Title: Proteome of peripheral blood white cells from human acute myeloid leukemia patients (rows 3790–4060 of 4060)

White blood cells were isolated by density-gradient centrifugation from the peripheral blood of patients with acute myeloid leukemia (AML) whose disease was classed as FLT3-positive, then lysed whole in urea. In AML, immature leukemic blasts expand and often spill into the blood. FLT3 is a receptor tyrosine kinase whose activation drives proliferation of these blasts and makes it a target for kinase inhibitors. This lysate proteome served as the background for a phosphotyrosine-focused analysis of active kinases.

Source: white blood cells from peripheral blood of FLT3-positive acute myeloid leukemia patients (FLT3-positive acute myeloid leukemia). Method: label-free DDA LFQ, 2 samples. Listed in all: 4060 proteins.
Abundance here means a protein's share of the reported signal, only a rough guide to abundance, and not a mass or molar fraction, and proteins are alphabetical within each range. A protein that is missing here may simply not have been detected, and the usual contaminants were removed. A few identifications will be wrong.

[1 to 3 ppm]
• ABCB10, ATP-binding cassette sub-family B member 10, mitochondrial
• ABCD1, ATP-binding cassette sub-family D member 1
• ACOX3, Peroxisomal acyl-coenzyme A oxidase 3
• ACP3, Prostatic acid phosphatase
• ACSS2, Acetyl-coenzyme A synthetase, cytoplasmic
• ACTR10, Actin-related protein 10
• ACTR8, Actin-related protein 8
• ADA2, Adenosine deaminase 2
• ALOX5, Polyunsaturated fatty acid 5-lipoxygenase
• ANAPC1, Anaphase-promoting complex subunit 1
• ANKLE2, Ankyrin repeat and LEM domain-containing protein 2
• ANKRD27, Ankyrin repeat domain-containing protein 27
• APOL2, Apolipoprotein L2
• ARFGEF2, Brefeldin A-inhibited guanine nucleotide-exchange protein 2
• ARFIP2, Arfaptin-2
• ARHGEF40, Rho guanine nucleotide exchange factor 40
• ARL14EP, ARL14 effector protein
• ARNT, Aryl hydrocarbon receptor nuclear translocator
• BLOC1S4, Biogenesis of lysosome-related organelles complex 1 subunit 4
• BLTP2, Bridge-like lipid transfer protein family member 2
• BNIP1, Vesicle transport protein SEC20
• CARD6, Caspase recruitment domain-containing protein 6
• CARD9, Caspase recruitment domain-containing protein 9
• CASP7, Caspase-7
• CCNH, Cyclin-H
• CHMP2B, Charged multivesicular body protein 2b
• CHTF18, Chromosome transmission fidelity protein 18 homolog
• CIZ1, Cip1-interacting zinc finger protein
• COG5, Conserved oligomeric Golgi complex subunit 5
• COG7, Conserved oligomeric Golgi complex subunit 7
• COMTD1, Catechol O-methyltransferase domain-containing protein 1
• COX11, Cytochrome c oxidase assembly protein COX11, mitochondrial
• CRTC2, CREB-regulated transcription coactivator 2
• CYB5R4, Cytochrome b5 reductase 4
• DCUN1D5, DCN1-like protein 5
• DDA1, DET1- and DDB1-associated protein 1
• DHTKD1, 2-oxoadipate dehydrogenase complex component E1
• DICER1, Endoribonuclease Dicer
• DMAP1, DNA methyltransferase 1-associated protein 1
• DNAH14, Dynein axonemal heavy chain 14
• DNAJB6/DNAJB8/DNAJB2, DnaJ homolog subfamily B member 6
• DNAJC1, DnaJ homolog subfamily C member 1
• DNMT3B, DNA (cytosine-5)-methyltransferase 3B
• DTNBP1, Dysbindin
• DUSP11, RNA/RNP complex-1-interacting phosphatase
• EGFL7, Epidermal growth factor-like protein 7
• EHBP1L1, EH domain-binding protein 1-like protein 1
• ENOSF1, Mitochondrial enolase superfamily member 1
• ESF1, ESF1 homolog
• EXOG, Nuclease EXOG, mitochondrial
• EZH2/EZH1, Histone-lysine N-methyltransferase EZH2
• FBXL20/FBXL2, F-box/LRR-repeat protein 20
• FHOD1, FH1/FH2 domain-containing protein 1
• FOCAD, Focadhesin
• FRYL, Protein furry homolog-like
• GCH1, GTP cyclohydrolase 1
• GGPS1, Geranylgeranyl pyrophosphate synthase
• GLIPR1, Glioma pathogenesis-related protein 1
• GLMN, Glomulin
• GTF2E2, Transcription initiation factor IIE subunit beta
• HACD2, Very-long-chain (3R)-3-hydroxyacyl-CoA dehydratase 2
• HARS2, Histidine--tRNA ligase, mitochondrial
• HDDC2, 5'-deoxynucleotidase HDDC2
• IFIT3, Interferon-induced protein with tetratricopeptide repeats 3
• IFT122, Intraflagellar transport protein 122 homolog
• IGF2R, Cation-independent mannose-6-phosphate receptor
• ITGAL, Integrin alpha-L
• JAK1, Tyrosine-protein kinase JAK1
• JMJD1C, Probable JmjC domain-containing histone demethylation protein 2C
• KANSL2, KAT8 regulatory NSL complex subunit 2
• KCTD12, BTB/POZ domain-containing protein KCTD12
• KLF13, Krueppel-like factor 13
• LARS2, Leucine--tRNA ligase, mitochondrial
• LGALSL, Galectin-related protein
• LIMA1, LIM domain and actin-binding protein 1
• LIMD1, LIM domain-containing protein 1
• LRCH1, Leucine-rich repeat and calponin homology domain-containing protein 1
• LRRC1, Leucine-rich repeat-containing protein 1
• LRRC8C/LRRC8E, Volume-regulated anion channel subunit LRRC8C
• LRRFIP2, Leucine-rich repeat flightless-interacting protein 2
• LRWD1, Leucine-rich repeat and WD repeat-containing protein 1
• LUZP1, Leucine zipper protein 1
• MAP3K4, Mitogen-activated protein kinase kinase kinase 4
• MCM3AP, Germinal-center associated nuclear protein
• MED22, Mediator of RNA polymerase II transcription subunit 22
• MED24, Mediator of RNA polymerase II transcription subunit 24
• MED29, Mediator of RNA polymerase II transcription subunit 29
• MFSD1, Lysosomal dipeptide transporter MFSD1
• MIER1, Mesoderm induction early response protein 1
• MOSPD2, Motile sperm domain-containing protein 2
• MROH1, Maestro heat-like repeat-containing protein family member 1
• MRPL46, Large ribosomal subunit protein mL46
• MTMR1/MTMR2, Phosphatidylinositol-3-phosphate phosphatase MTMR1
• MTMR3, Phosphatidylinositol-3,5-bisphosphate 3-phosphatase MTMR3
• MYOF, Myoferlin
• MZT2A/MZT2B, Mitotic-spindle organizing protein 2A
• N4BP1, NEDD4-binding protein 1
• NAA30, N-alpha-acetyltransferase 30
• NAT14, Probable N-acetyltransferase 14
• NCAPG2, Condensin-2 complex subunit G2
• NFATC1, Nuclear factor of activated T-cells, cytoplasmic 1
• NKX2-3/NKX2-2/NKX2-6, Homeobox protein Nkx-2.3
• NME4, Nucleoside diphosphate kinase, mitochondrial
• NSD3, Histone-lysine N-methyltransferase NSD3
• NSMCE3, Non-structural maintenance of chromosomes element 3 homolog
• NUDT1, Oxidized purine nucleoside triphosphate hydrolase
• NUDT9, ADP-ribose pyrophosphatase, mitochondrial
• NUP42, Nucleoporin NUP42
• ORC3, Origin recognition complex subunit 3
• PANK4, 4'-phosphopantetheine phosphatase
• PAXBP1, PAX3- and PAX7-binding protein 1
• PHKA2/PHKA1, Phosphorylase b kinase regulatory subunit alpha, liver isoform
• PLCB3, 1-phosphatidylinositol 4,5-bisphosphate phosphodiesterase beta-3
• PLEKHA2, Pleckstrin homology domain-containing family A member 2
• POGK, Pogo transposable element with KRAB domain
• POLR3E, DNA-directed RNA polymerase III subunit RPC5
• PPCDC, Phosphopantothenoylcysteine decarboxylase
• PPP4R1, Serine/threonine-protein phosphatase 4 regulatory subunit 1
• PRIM2, DNA primase large subunit
• PRKCI, Protein kinase C iota type
• PRKCQ, Protein kinase C theta type
• PTK7, Inactive tyrosine-protein kinase 7
• QRICH1, Transcriptional regulator QRICH1
• RASGRP4, RAS guanyl-releasing protein 4
• RB1, Retinoblastoma-associated protein
• RBM19, Probable RNA-binding protein 19
• RBMS1, RNA-binding motif, single-stranded-interacting protein 1
• RCOR1, REST corepressor 1
• RCOR3, REST corepressor 3
• RIGI, Antiviral innate immune response receptor RIG-I
• RIOX1, Ribosomal oxygenase 1
• RLF, Zinc finger protein Rlf
• RNF220, E3 ubiquitin-protein ligase RNF220
• RPTOR, Regulatory-associated protein of mTOR
• RRP15, RRP15-like protein
• SAP18, Histone deacetylase complex subunit SAP18
• SEC24A, Protein transport protein Sec24A
• SEMA4A, Semaphorin-4A
• SERPINA3, Alpha-1-antichymotrypsin
• SETX, Probable helicase senataxin
• SIK3, Serine/threonine-protein kinase SIK3
• SLC25A46, Mitochondrial outer membrane protein SLC25A46
• SMAD1, Mothers against decapentaplegic homolog 1
• SMG8, Nonsense-mediated mRNA decay factor SMG8
• SNX20, Sorting nexin-20
• SOCS2, Suppressor of cytokine signaling 2
• SSH2, Protein phosphatase Slingshot homolog 2
• STK24, Serine/threonine-protein kinase 24
• SUDS3, Sin3 histone deacetylase corepressor complex component SDS3
• TAF9B/TAF9, Transcription initiation factor TFIID subunit 9B
• TARBP1, tRNA (guanosine(18)-2'-O)-methyltransferase TARBP1
• TBCC, Tubulin-specific chaperone C
• TBCK, TBC domain-containing protein kinase-like protein
• TCIRG1, V-type proton ATPase 116 kDa subunit a 3
• TFAP4, Transcription factor AP-4
• TFIP11, Tuftelin-interacting protein 11
• TGOLN2, Trans-Golgi network integral membrane protein 2
• THAP12, 52 kDa repressor of the inhibitor of the protein kinase
• TMED8, Protein TMED8
• TMF1, TATA element modulatory factor
• TOR1B, Torsin-1B
• TRAF2, TNF receptor-associated factor 2
• TRAF5, TNF receptor-associated factor 5
• TRAPPC11, Trafficking protein particle complex subunit 11
• TRIO, Triple functional domain protein
• TRIP4, Activating signal cointegrator 1
• TRMT2A, tRNA (uracil-5-)-methyltransferase homolog A
• TTF2, Transcription termination factor 2
• TYK2, Non-receptor tyrosine-protein kinase TYK2
• UBAP2, Ubiquitin-associated protein 2
• UBE2G1, Ubiquitin-conjugating enzyme E2 G1
• UBL7, Ubiquitin-like protein 7
• UNC93B1, Protein unc-93 homolog B1
• UPF3B, Regulator of nonsense transcripts 3B
• USE1, Vesicle transport protein USE1
• USP8, Ubiquitin carboxyl-terminal hydrolase 8
• UTP25, U3 small nucleolar RNA-associated protein 25 homolog
• UTP3, Something about silencing protein 10
• VPS25, Vacuolar protein-sorting-associated protein 25
• VPS39, Vam6/Vps39-like protein
• VPS41, Vacuolar protein sorting-associated protein 41 homolog
• VPS53, Vacuolar protein sorting-associated protein 53 homolog
• VRK2, Serine/threonine-protein kinase VRK2
• WASHC2A, WASH complex subunit 2A
• WDR13, WD repeat-containing protein 13
• WDR37, WD repeat-containing protein 37
• WIPI2, WD repeat domain phosphoinositide-interacting protein 2
• XIAP, E3 ubiquitin-protein ligase XIAP
• ZBTB7A, Zinc finger and BTB domain-containing protein 7A
• ZC4H2, Zinc finger C4H2 domain-containing protein
• ZEB1/ZEB2, Zinc finger E-box-binding homeobox 1
• ZFAND5, AN1-type zinc finger protein 5
• ZNF146, Zinc finger protein OZF
• ZNF217/ZNF516/ZNF536, Zinc finger protein 217
• ZNF219, Zinc finger protein 219
• ZNF24, Zinc finger protein 24
• ZNF280C, Zinc finger protein 280C
• ZNF316, Zinc finger protein 316
• ZNF579, Zinc finger protein 579
• ZNF622, Cytoplasmic 60S subunit biogenesis factor ZNF622
• ZNF691, Zinc finger protein 691
• ZZZ3, ZZ-type zinc finger-containing protein 3

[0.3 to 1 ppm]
• ANKS1A, Ankyrin repeat and SAM domain-containing protein 1A
• ANTXR2/ANTXR1, Anthrax toxin receptor 2
• BLM, RecQ-like DNA helicase BLM
• C22orf39, Synaptic plasticity regulator PANTS
• CAAP1, Caspase activity and apoptosis inhibitor 1
• CASTOR2/CASTOR1, Cytosolic arginine sensor for mTORC1 subunit 2
• CDK13, Cyclin-dependent kinase 13
• CHD5, Chromodomain-helicase-DNA-binding protein 5
• CTIF, CBP80/20-dependent translation initiation factor
• DDX49, Probable ATP-dependent RNA helicase DDX49
• DENND4A, C-myc promoter-binding protein
• ERLEC1, Endoplasmic reticulum lectin 1
• FAIM, Fas apoptotic inhibitory molecule 1
• FCHSD2, F-BAR and double SH3 domains protein 2
• FTSJ1, tRNA (cytidine(32)/guanosine(34)-2'-O)-methyltransferase
• GPN1, GPN-loop GTPase 1
• KDM3A, Lysine-specific demethylase 3A
• KRI1, Protein KRI1 homolog
• LAIR1, Leukocyte-associated immunoglobulin-like receptor 1
• LRRC41, Leucine-rich repeat-containing protein 41
• LTV1, Protein LTV1 homolog
• MGME1, Mitochondrial genome maintenance exonuclease 1
• MRPS26, Small ribosomal subunit protein mS26
• NHEJ1, Non-homologous end-joining factor 1
• NSMCE4A, Non-structural maintenance of chromosomes element 4 homolog A
• NUBPL, Iron-sulfur cluster transfer protein NUBPL
• OSBPL1A, Oxysterol-binding protein-related protein 1
• PCGF3, Polycomb group RING finger protein 3
• PDE4DIP, Myomegalin
• PHKB, Phosphorylase b kinase regulatory subunit beta
• PIGK, GPI-anchor transamidase
• PRDM10, PR domain zinc finger protein 10
• PTPN9, Tyrosine-protein phosphatase non-receptor type 9
• RBSN, Rabenosyn-5
• REXO4, RNA exonuclease 4
• RICTOR, Rapamycin-insensitive companion of mTOR
• SDHD, Succinate dehydrogenase [ubiquinone] cytochrome b small subunit, mitochondrial
• SENP6, Sentrin-specific protease 6
• SETD1B, Histone-lysine N-methyltransferase SETD1B
• SFSWAP, Splicing factor, suppressor of white-apricot homolog
• SLC27A4, Long-chain fatty acid transport protein 4
• SMG5, Nonsense-mediated mRNA decay factor SMG5
• SMN1, Survival motor neuron protein
• TADA2B, Transcriptional adapter 2-beta
• TCF20, Transcription factor 20
• THADA, tRNA (32-2'-O)-methyltransferase regulator THADA
• TUBGCP6, Gamma-tubulin complex component 6
• UBE2F, NEDD8-conjugating enzyme UBE2F
• UBN1, Ubinuclein-1
• UCK2, Uridine-cytidine kinase 2
• UCKL1, Uridine-cytidine kinase-like 1
• VPS13A, Intermembrane lipid transfer protein VPS13A
• VPS37A, Vacuolar protein sorting-associated protein 37A
• WASH6P/WASHC1/WASH4P, WAS protein family homolog 6
• WDR47, WD repeat-containing protein 47
• ZKSCAN1, Zinc finger protein with KRAB and SCAN domains 1
• ZNF574, Zinc finger protein 574
• ZNF629, Zinc finger protein 629
• ZNF668, Zinc finger protein 668

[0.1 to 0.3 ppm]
• ALG9, Alpha-1,2-mannosyltransferase ALG9
• BCAP29, B-cell receptor-associated protein 29
• CRELD1, Protein disulfide isomerase CRELD1
• KMT2A, Histone-lysine N-methyltransferase 2A
• NFRKB, Nuclear factor related to kappa-B-binding protein
• PCNT, Pericentrin
• PI4KA, Phosphatidylinositol 4-kinase alpha
• RLIG1, RNA ligase 1

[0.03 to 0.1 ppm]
• MAPK9/MAPK8, Mitogen-activated protein kinase 9
• WNK1, Serine/threonine-protein kinase WNK1